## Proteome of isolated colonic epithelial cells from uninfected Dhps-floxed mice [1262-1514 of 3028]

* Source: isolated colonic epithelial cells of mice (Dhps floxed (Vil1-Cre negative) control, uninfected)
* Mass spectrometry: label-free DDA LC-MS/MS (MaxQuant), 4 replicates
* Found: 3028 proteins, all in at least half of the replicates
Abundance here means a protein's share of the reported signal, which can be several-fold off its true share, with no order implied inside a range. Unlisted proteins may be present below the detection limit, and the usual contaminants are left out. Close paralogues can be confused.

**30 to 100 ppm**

| gene | protein name |
| --- | --- |
| Abcb7 | Iron-sulfur clusters transporter ABCB7, mitochondrial |
| Aco1 | Cytoplasmic aconitate hydratase |
| Acot2/Acot1 | Acyl-coenzyme A thioesterase 2, mitochondrial |
| Acot7 | Cytosolic acyl coenzyme A thioester hydrolase |
| Acsl5 | Long-chain-fatty-acid--CoA ligase 5 |
| Adam10 | Disintegrin and metalloproteinase domain-containing protein 10 |
| Adgrg7 | Adhesion G-protein coupled receptor G7 |
| Adk | Adenosine kinase |
| Agpat4 | 1-acyl-sn-glycerol-3-phosphate acyltransferase delta |
| Agps | Alkyldihydroxyacetonephosphate synthase, peroxisomal |
| Akap9 | A-kinase anchor protein 9 |
| Aldob | Fructose-bisphosphate aldolase B |
| Ano10 | Anoctamin-10 |
| Anxa3 | Annexin A3 |
| Ap3b1 | AP-3 complex subunit beta-1 |
| Arfip1 | Arfaptin-1 |
| Atl2 | Atlastin-2 |
| Atp6v0d1 | V-type proton ATPase subunit d 1 |
| Atp7a | Copper-transporting ATPase 1 |
| Aup1 | Lipid droplet-regulating VLDL assembly factor AUP1 |
| Bcl2l13 | Bcl-2-like protein 13 |
| Capg | Macrophage-capping protein |
| Capn2 | Calpain-2 catalytic subunit |
| Capn5 | Calpain-5 |
| Capns1 | Calpain small subunit 1 |
| Caprin1 | Caprin-1 |
| Cavin1 | Caveolae-associated protein 1 |
| Cd151 | CD151 antigen |
| Cd2ap | CD2-associated protein |
| Cd82 | CD82 antigen |
| Cdc37 | Hsp90 co-chaperone Cdc37 |
| Cdc5l | Cell division cycle 5-like protein |
| Cdhr2 | Cadherin-related family member 2 |
| Cept1 | Choline/ethanolaminephosphotransferase 1 |
| Cers6 | Ceramide synthase 6 |
| Chmp4b | Charged multivesicular body protein 4b |
| Chp2 | Calcineurin B homologous protein 2 |
| Clca4a | Calcium-activated chloride channel regulator 4A |
| Clcn2 | Chloride channel protein 2 |
| Clta | Clathrin light chain A |
| Coq5 | 2-methoxy-6-polyprenyl-1,4-benzoquinol methylase, mitochondrial |
| Coq6 | Ubiquinone biosynthesis monooxygenase COQ6, mitochondrial |
| Coro1a | Coronin-1A |
| Cpa1 | Carboxypeptidase A1 |
| Cpne3 | Copine-3 |
| Cr1l | Complement component receptor 1-like protein |
| Cse1l | Exportin-2 |
| Csrp1 | Cysteine and glycine-rich protein 1 |
| Cstb | Cystatin-B |
| Dctn1 | Dynactin subunit 1 |
| Decr2 | Peroxisomal 2,4-dienoyl-CoA reductase [(3E)-enoyl-CoA-producing] |
| Dlg1 | Disks large homolog 1 |
| Dnaja3 | DnaJ homolog subfamily A member 3, mitochondrial |
| Dnajc10 | DnaJ homolog subfamily C member 10 |
| Eefsec | Selenocysteine-specific elongation factor |
| Eif2s2 | Eukaryotic translation initiation factor 2 subunit 2 |
| Eif3f | Eukaryotic translation initiation factor 3 subunit F |
| Eif4a2 | Eukaryotic initiation factor 4A-II |
| Epb41l3 | Band 4.1-like protein 3 |
| Eps8l3 | Epidermal growth factor receptor kinase substrate 8-like protein 3 |
| Erbin | Erbin |
| Erh | Enhancer of rudimentary homolog |
| Fam20b | Glycosaminoglycan xylosylkinase |
| Far1 | Fatty acyl-CoA reductase 1 |
| Fbp2 | Fructose-1,6-bisphosphatase isozyme 2 |
| Fech | Ferrochelatase, mitochondrial |
| Fkbp11 | Peptidyl-prolyl cis-trans isomerase FKBP11 |
| Ftl1 | Ferritin light chain 1 |
| Galnt10 | Polypeptide N-acetylgalactosaminyltransferase 10 |
| Gart | Trifunctional purine biosynthetic protein adenosine-3 |
| Gba1 | Lysosomal acid glucosylceramidase |
| Gcdh | Glutaryl-CoA dehydrogenase, mitochondrial |
| Gcn1 | Stalled ribosome sensor GCN1 |
| Gfm2 | Ribosome-releasing factor 2, mitochondrial |
| Gfus | GDP-L-fucose synthase |
| Glrx5 | Glutaredoxin-related protein 5, mitochondrial |
| Glyr1 | Cytokine-like nuclear factor N-PAC |
| Gosr1 | Golgi SNAP receptor complex member 1 |
| Gsdmd | Gasdermin-D |
| Gstm2 | Glutathione S-transferase Mu 2 |
| Gstt1 | Glutathione S-transferase theta-1 |
| Gucy2c | Guanylyl cyclase C |
| Gusb | Beta-glucuronidase |
| Hdhd3 | Haloacid dehalogenase-like hydrolase domain-containing protein 3 |
| Hip1r | Huntingtin-interacting protein 1-related protein |
| Hmox2 | Heme oxygenase 2 |
| Hnrnpll | Heterogeneous nuclear ribonucleoprotein L-like |
| Hprt1 | Hypoxanthine-guanine phosphoribosyltransferase |
| Iars1 | Isoleucine--tRNA ligase, cytoplasmic |
| Ilf3 | Interleukin enhancer-binding factor 3 |
| Ipo7 | Importin-7 |
| Ist1 | IST1 homolog |
| Itgb6 | Integrin beta-6 |
| Jagn1 | Protein jagunal homolog 1 |
| Jchain | Immunoglobulin J chain |
| Kpna3 | Importin subunit alpha-4 |
| Lclat1 | Lysocardiolipin acyltransferase 1 |
| Lrba | Lipopolysaccharide-responsive and beige-like anchor protein |
| Lrrfip2 | Leucine-rich repeat flightless-interacting protein 2 |
| Lrriq1 | Leucine-rich repeat- and IQ domain-containing protein 1 |
| Lypla1 | Acyl-protein thioesterase 1 |
| M6pr | Cation-dependent mannose-6-phosphate receptor |
| Mal2 | Protein MAL2 |
| Man2b1 | Lysosomal alpha-mannosidase |
| Mapre1 | Microtubule-associated protein RP/EB family member 1 |
| Marcks | Myristoylated alanine-rich C-kinase substrate |
| Mavs | Mitochondrial antiviral-signaling protein |
| Mboat1 | Membrane-bound glycerophospholipid O-acyltransferase 1 |
| Mesd | LRP chaperone MESD |
| Mgat4a | Alpha-1,3-mannosyl-glycoprotein 4-beta-N-acetylglucosaminyltransferase A |
| Mia2 | Melanoma inhibitory activity protein 2 |
| Mocs3 | Adenylyltransferase and sulfurtransferase MOCS3 |
| Mpdu1 | Mannose-P-dolichol utilization defect 1 protein |
| Mrpl21 | Large ribosomal subunit protein bL21m |
| Mrpl28 | Large ribosomal subunit protein bL28m |
| Mrpl37 | Large ribosomal subunit protein mL37 |
| Mrpl4 | Large ribosomal subunit protein uL4m |
| Mrpl43 | Large ribosomal subunit protein mL43 |
| Mrpl46 | Large ribosomal subunit protein mL46 |
| Mrpl49 | Large ribosomal subunit protein mL49 |
| Mrpl9 | Large ribosomal subunit protein bL9m |
| Mrps31 | Small ribosomal subunit protein mS31 |
| Mrps34 | Small ribosomal subunit protein mS34 |
| Mrps35 | Small ribosomal subunit protein mS35 |
| Mrps5 | Small ribosomal subunit protein uS5m |
| Mrps9 | Small ribosomal subunit protein uS9m |
| Mt-Cyb | Cytochrome b |
| Mtatp8 | ATP synthase F(0) complex subunit 8 |
| Mtnd4 | NADH-ubiquinone oxidoreductase chain 4 |
| Naxe | NAD(P)H-hydrate epimerase |
| Nckap1 | Nck-associated protein 1 |
| Nfs1 | Cysteine desulfurase |
| Nherf1 | Na(+)/H(+) exchange regulatory cofactor NHE-RF1 |
| Nme3 | Nucleoside diphosphate kinase 3 |
| Nolc1 | Nucleolar and coiled-body phosphoprotein 1 |
| Nptn | Neuroplastin |
| Nudt19 | Acyl-coenzyme A diphosphatase NUDT19 |
| Nudt21 | Cleavage and polyadenylation specificity factor subunit 5 |
| Nup98 | Nuclear pore complex protein Nup98-Nup96 |
| Opa3 | Optic atrophy 3 protein homolog |
| Oxsr1 | Serine/threonine-protein kinase OSR1 |
| P2rx4 | P2X purinoceptor 4 |
| Pafah1b3 | Platelet-activating factor acetylhydrolase IB subunit alpha1 |
| Papss1 | Bifunctional 3'-phosphoadenosine 5'-phosphosulfate synthase 1 |
| Pdcd4 | Programmed cell death protein 4 |
| Pdhx | Pyruvate dehydrogenase protein X component, mitochondrial |
| Pdk3 | [Pyruvate dehydrogenase (acetyl-transferring)] kinase isozyme 3, mitochondrial |
| Pds5a | Sister chromatid cohesion protein PDS5 homolog A |
| Pdzd11 | PDZ domain-containing protein 11 |
| Pfkp | ATP-dependent 6-phosphofructokinase, platelet type |
| Pgm3 | Phosphoacetylglucosamine mutase |
| Pgrmc2 | Membrane-associated progesterone receptor component 2 |
| Phf5a | PHD finger-like domain-containing protein 5A |
| Phgdh | D-3-phosphoglycerate dehydrogenase |
| Phka1 | Phosphorylase b kinase regulatory subunit alpha, skeletal muscle isoform |
| Plcd1 | 1-phosphatidylinositol 4,5-bisphosphate phosphodiesterase delta-1 |
| Plekha7 | Pleckstrin homology domain-containing family A member 7 |
| Plrg1 | Pleiotropic regulator 1 |
| Plscr1 | Phospholipid scramblase 1 |
| Ppp1ca | Serine/threonine-protein phosphatase PP1-alpha catalytic subunit |
| Ppp1r1b | Protein phosphatase 1 regulatory subunit 1B |
| Ppp2cb | Serine/threonine-protein phosphatase 2A catalytic subunit beta isoform |
| Prkag1 | 5'-AMP-activated protein kinase subunit gamma-1 |
| Prkcd | Protein kinase C delta type |
| Prpf40a | Pre-mRNA-processing factor 40 homolog A |
| Psma2 | Proteasome subunit alpha type-2 |
| Psma3 | Proteasome subunit alpha type-3 |
| Psmb2 | Proteasome subunit beta type-2 |
| Psmb5 | Proteasome subunit beta type-5 |
| Psmb6 | Proteasome subunit beta type-6 |
| Psmc1 | 26S proteasome regulatory subunit 4 |
| Psmc4 | 26S proteasome regulatory subunit 6B |
| Psmc5 | 26S proteasome regulatory subunit 8 |
| Psmd12 | 26S proteasome non-ATPase regulatory subunit 12 |
| Psmd5 | 26S proteasome non-ATPase regulatory subunit 5 |
| Psmd8 | 26S proteasome non-ATPase regulatory subunit 8 |
| Ptbp3 | Polypyrimidine tract-binding protein 3 |
| Purb | Transcriptional regulator protein Pur-beta |
| Rab27b | Ras-related protein Rab-27B |
| Rab3a | Ras-related protein Rab-3A |
| Rab5b | Ras-related protein Rab-5B |
| Rabac1 | Prenylated Rab acceptor protein 1 |
| Rala | Ras-related protein Ral-A |
| Rbbp7 | Histone-binding protein RBBP7 |
| Rbm3 | RNA-binding protein 3 |
| Rdh11 | Retinol dehydrogenase 11 |
| Rep15 | Rab15 effector protein |
| Rhog | Rho-related GTP-binding protein RhoG |
| Rmdn3 | Regulator of microtubule dynamics protein 3 |
| Rnaset2b/Rnaset2a | Ribonuclease T2-B |
| Rnf213 | E3 ubiquitin-protein ligase RNF213 |
| Rpl22l1 | Ribosomal protein eL22-like 1 |
| Rps27l | Small ribosomal subunit protein eS27-like |
| Rps6ka3 | Ribosomal protein S6 kinase alpha-3 |
| Rras2 | Ras-related protein R-Ras2 |
| Rsu1 | Ras suppressor protein 1 |
| RTRAF | RNA transcription, translation and transport factor protein |
| S100a14 | Protein S100-A14 |
| Saa1 | Serum amyloid A-1 protein |
| Samhd1 | Deoxynucleoside triphosphate triphosphohydrolase SAMHD1 |
| Sars1 | Serine--tRNA ligase, cytoplasmic |
| Satb2 | DNA-binding protein SATB2 |
| Sco1 | Protein SCO1 homolog, mitochondrial |
| Scrib | Protein scribble homolog |
| Sec13 | Protein SEC13 homolog |
| Selenof | Selenoprotein F |
| Septin2 | Septin-2 |
| Septin7 | Septin-7 |
| Setdb1 | Histone-lysine N-methyltransferase SETDB1 |
| Sfxn3 | Sideroflexin-3 |
| Sigmar1 | Sigma non-opioid intracellular receptor 1 |
| Slc12a7 | Solute carrier family 12 member 7 |
| Slc25a25/Slc25a23 | Mitochondrial adenyl nucleotide antiporter SLC25A25 |
| Smarca4 | SWI/SNF-related matrix-associated actin-dependent regulator of chromatin subfamily A member 4 |
| Smarce1 | SWI/SNF-related matrix-associated actin-dependent regulator of chromatin subfamily E member 1 |
| Smu1 | WD40 repeat-containing protein SMU1 |
| Snrpa | U1 small nuclear ribonucleoprotein A |
| Snx2 | Sorting nexin-2 |
| Spint2 | Kunitz-type protease inhibitor 2 |
| Spryd4 | SPRY domain-containing protein 4 |
| Src/Fyn | Proto-oncogene tyrosine-protein kinase Src |
| Srsf10 | Serine/arginine-rich splicing factor 10 |
| Stat3 | Signal transducer and activator of transcription 3 |
| Stx5 | Syntaxin-5 |
| Sult1c2 | Sulfotransferase 1C2 |
| Sumo1 | Small ubiquitin-related modifier 1 |
| Suox | Sulfite oxidase, mitochondrial |
| Syne2 | Nesprin-2 |
| Taco1 | Translational activator of cytochrome c oxidase 1 |
| Tap2 | Antigen peptide transporter 2 |
| Tcof1 | Treacle protein |
| Tmbim6 | Bax inhibitor 1 |
| Tmem30b | Cell cycle control protein 50B |
| Tmem87a | Transmembrane protein 87A |
| Tmlhe | Trimethyllysine dioxygenase, mitochondrial |
| Tmx2 | Thioredoxin-related transmembrane protein 2 |
| Tomm20 | Mitochondrial import receptor subunit TOM20 homolog |
| Tpd52l2 | Tumor protein D54 |
| Tpp1 | Tripeptidyl-peptidase 1 |
| Tradd | Tumor necrosis factor receptor type 1-associated DEATH domain protein |
| Tvp23b | Golgi apparatus membrane protein TVP23 homolog B |
| Txn2 | Thioredoxin, mitochondrial |
| Txnl1 | Thioredoxin-like protein 1 |
| Ube2v1/Ube2v2 | Ubiquitin-conjugating enzyme E2 variant 1 |
| Ufm1 | Ubiquitin-fold modifier 1 |
| Vps35 | Vacuolar protein sorting-associated protein 35 |
| Vps4b | Vacuolar protein sorting-associated protein 4B |
| Vwa5a | von Willebrand factor A domain-containing protein 5A |
| Yipf6 | Protein YIPF6 |
| Ywhag | 14-3-3 protein gamma |
| Zdhhc13 | Palmitoyltransferase ZDHHC13 |
| Zfpl1 | Zinc finger protein-like 1 |
| Zfyve26 | Zinc finger FYVE domain-containing protein 26 |